**CAR 5:1**

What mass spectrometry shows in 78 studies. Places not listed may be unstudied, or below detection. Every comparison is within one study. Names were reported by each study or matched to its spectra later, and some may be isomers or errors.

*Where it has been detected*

  blood plasma (Homo sapiens)	16 studies
  blood serum (Homo sapiens)	7 studies
  blood plasma (Mus musculus)	5 studies
  liver (Mus musculus)	4 studies
  feces (Homo sapiens)	3 studies
  blood serum (Mus musculus)	3 studies
  kidney (Mus musculus)	3 studies
  urine (Homo sapiens)	2 studies
  platelets (Homo sapiens)	2 studies
  cerebrospinal fluid (Homo sapiens)	2 studies
  lung (Mus musculus)	2 studies
  feces (Mus musculus)	2 studies
  heart (Mus musculus)	2 studies
  bone marrow-derived macrophages (Mus musculus)	2 studies
  blood serum (Rattus norvegicus)	2 studies
  blood plasma (Rattus norvegicus)	2 studies
  liver (Rattus norvegicus)	2 studies
  feces (microbial community with Homo sapiens)	2 studies
  blood serum (Bos taurus)	1 study
  larva (Danio rerio)	1 study
  scalp (Homo sapiens)	1 study
  liver (Homo sapiens)	1 study
  fibroblasts (Homo sapiens)	1 study
  MCF7 cells (Homo sapiens)	1 study
  melanoma xenograft tumor (Homo sapiens with Mus musculus)	1 study
  induced pluripotent stem cells (Homo sapiens)	1 study
  pluripotent stem cells (Homo sapiens)	1 study
  definitive endoderm (Homo sapiens)	1 study
  anterior foregut endoderm (Homo sapiens)	1 study
  lung progenitor cells (Homo sapiens)	1 study
  thyroid (Homo sapiens)	1 study
  left ventricle (Homo sapiens)	1 study
  blood (Homo sapiens)	1 study
  vitreous humor (Homo sapiens)	1 study
  A375 cells (Homo sapiens)	1 study
  A375-VR cells (Homo sapiens)	1 study
  IMR-90 cells (Homo sapiens)	1 study
  HEK293T cells (Homo sapiens)	1 study
  red blood cells (Homo sapiens)	1 study
  clear cell renal cell carcinoma (Homo sapiens)	1 study
  kidney (Homo sapiens)	1 study
  liver (Macaca fascicularis)	1 study
  hepatic portal vein serum (Macaca fascicularis)	1 study
  cecal contents (Mus musculus)	1 study
  hypothalamus (Mus musculus)	1 study
  nucleus accumbens (Mus musculus)	1 study
  skeletal muscle (Mus musculus)	1 study
  soft tissue sarcoma (Mus musculus)	1 study
  red blood cells (Mus musculus)	1 study
  skeletal muscle (tibialis anterior) (Mus musculus)	1 study
  skeletal muscle (upper arm) (Mus musculus)	1 study
  Fh1fl/fl cells (Mus musculus)	1 study
  Fh1-/- cells (Mus musculus)	1 study
  small intestine (Mus musculus)	1 study
  spleen (Mus musculus)	1 study
  gastrocnemius muscle (Mus musculus)	1 study
  cerebral cortex (Mus musculus)	1 study
  extensor digitorum longus muscle (Mus musculus)	1 study
  soleus muscle (Mus musculus)	1 study
  blood serum (Oncorhynchus mykiss)	1 study
  hippocampus (Rattus norvegicus)	1 study
  cortex (Rattus norvegicus)	1 study
  hypothalamus (Rattus norvegicus)	1 study
  gastrocnemius muscle (Rattus norvegicus)	1 study
  skeletal muscle (vastus lateralis) (Rattus norvegicus)	1 study
  heart (Rattus norvegicus)	1 study
  kidney (Rattus norvegicus)	1 study
  adrenal gland (Rattus norvegicus)	1 study
  colon (Rattus norvegicus)	1 study
  spleen (Rattus norvegicus)	1 study
  ovary (Rattus norvegicus)	1 study
  lung (Rattus norvegicus)	1 study
  small intestine (Rattus norvegicus)	1 study
  brown adipose tissue (Rattus norvegicus)	1 study
  white adipose tissue (Rattus norvegicus)	1 study
  vena cava (Rattus norvegicus)	1 study
  cultured cells (Trypanosoma brucei brucei)	1 study
  feces (microbial community with Mus musculus)	1 study

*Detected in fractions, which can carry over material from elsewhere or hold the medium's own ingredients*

  HT-29 cells, culture medium (Homo sapiens)	1 study
  Caco-2 cells, culture medium (Homo sapiens)	1 study
  culture medium (Homo sapiens)	1 study

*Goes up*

  plasma from people | trisomy 21 vs euploid controls | 1.6-fold (n=48)
  blood plasma of adult intensive care unit patients | septic shock with gram-negative bloodstream infection vs ICU controls | 2.4-fold (n=21)
  serum of male student race walkers | immediately after race walking vs before exercise | 1.7-fold (n=19)
  cecal contents of 129S1/SvImJ mice | metronidazole vs placebo, both on high-fat diet | 47-fold (n=4)
  cecal contents of 129S1/SvImJ mice | vancomycin vs placebo, both on high-fat diet | 45-fold (n=4)
  feces of female C57BL/6J mice bearing subcutaneous tumors | grain-based chow vs low-fiber purified diet, both with anti-PD-1 | 6.1-fold (n=6)
  red blood cells of mice | 11 Gy irradiation vs not irradiated, after iron dextran infusion | 1.7-fold (n=5)

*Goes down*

  blood plasma of healthy adult volunteers | vegan diet vs omnivore diet, day 5 | 1.6-fold (n=9)
  blood plasma of mice | 11 Gy irradiation vs not irradiated, iron-loaded | 2-fold (n=5)
  bone marrow-derived macrophages from mice, cultured with L929-conditioned medium | LPS priming and ATP stimulation vs untreated | 2.1-fold (n=4)
  stool of healthy adult volunteers | vegan diet vs omnivore diet | 3.6-fold (n=8)
  feces of infants and young children | age 2 months vs birth | 3.4-fold (n=40)
  feces of infants and young children | age 6 months vs birth | 3.8-fold (n=40)
  feces of infants and young children | age 24 months vs birth | 27-fold (n=40)
  cultured human fibroblasts from patients | SUCLA2-mutant patient vs control fibroblasts, after 5 days in low serum | 3.1-fold (n=7)
  cultured human fibroblasts from patients | 5 days low serum vs standard culture, patient fibroblasts | 2.1-fold (n=7)
  kidney of adult mice | cecal ligation and puncture sepsis (24 h) vs sham, both given 12C-serine | 2.4-fold (n=4)
  liver of weanling male mice born to dams fed chow or Western-style diet | maternal Western-style diet vs maternal chow diet | 2.2-fold (n=3)
  WM3000 human melanoma xenograft tumors in mice | long-chain triglyceride ketogenic diet vs control diet | 1.7-fold (n=12)
  WM3000 human melanoma xenograft tumors in mice | LCT-MCT ketogenic diet vs control diet | 1.5-fold (n=12)
  human MiaPaCa-2 pancreatic cancer cells | mFOLFIRINOX for 24 h vs vehicle | 2.4-fold (n=3)
  human scalp skin biopsies | affected frontal scalp vs unaffected occipital scalp in frontal fibrosing alopecia | 1.6-fold (n=12)
  spleen of aged C57BL/6 mice | Berkeley sickle cell disease model vs wild type | 1.8-fold (n=8)

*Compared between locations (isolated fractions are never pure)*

  Homo sapiens | ccRCC tumour vs adjacent normal kidney, both sampled intraoperatively in vivo | 3.9-fold lower (n=5)